== At4g26870, Aspartate--tRNA ligase 1, cytoplasmic in Arabidopsis thaliana [Q8H104] ==

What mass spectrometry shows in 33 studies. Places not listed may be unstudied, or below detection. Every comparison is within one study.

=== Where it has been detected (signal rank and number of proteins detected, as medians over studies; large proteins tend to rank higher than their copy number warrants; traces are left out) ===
  mature pollen [rank 800 of 3700 (1 study)]
  cell suspension culture [rank 1400 of 4800 (1 study)]
  seed [rank 1900 of 7800 (1 study)]
  root [rank 1600 of 5700 (6 studies, 1200 to 2400)]
  cultured cells [rank 1400 of 3500 (3 studies, 1200 to 1700)]
  leaf epidermis (Arabidopsis thaliana with Fusarium graminearum) [rank 1600 of 3600 (1 study)]
  shoot [rank 1900 of 4400 (5 studies, 1600 to 2400)]
  seedling [rank 1900 of 4300 (13 studies, middle half 1500 to 2200)]
  whole plant [rank 2100 of 5600 (4 studies, 1700 to 3400)]
  leaf [rank 1900 of 4300 (1 study)]
  seedling (Arabidopsis thaliana with Actinacidiphila bryophytorum) [rank 1400 of 2400 (1 study)]
  leaf epidermis [rank 1800 of 3700 (1 study)]
  seedling (Arabidopsis thaliana with Actinacidiphila cocklensis) [rank 1500 of 2400 (1 study)]

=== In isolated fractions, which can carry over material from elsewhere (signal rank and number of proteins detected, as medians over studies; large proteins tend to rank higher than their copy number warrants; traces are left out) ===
  seed, polysomes [rank 940 of 5300 (1 study)]
  seed, monosomes [rank 1100 of 6300 (1 study)]
  cell suspension culture, soluble fraction [rank 1200 of 6000 (1 study)]

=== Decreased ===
  seeds of Arabidopsis thaliana accession Cvi-0 vs seeds of Arabidopsis thaliana accession Col-0 | Cvi-0 vs Col-0, freshly harvested seeds, monosomal fraction | quantified only in Col FH mono (n=3)
  6-day-old Arabidopsis thaliana Col-0 seedlings | lincomycin vs untreated, in Col-0 | 1.5× (n=3)
  Arabidopsis thaliana Col-0 plants | nitrogen starvation vs control with nitrogen | 20× (n=4)
  Arabidopsis thaliana plants | nitrogen starvation vs control with nitrogen, in atg5 knockout | 9.4× (n=4)
  Arabidopsis thaliana plants | nitrogen starvation vs control with nitrogen, in atg7 knockout | 8.8× (n=4)
  Arabidopsis thaliana plants | nitrogen starvation vs control with nitrogen, in atg8 nine-gene mutant | 12× (n=4)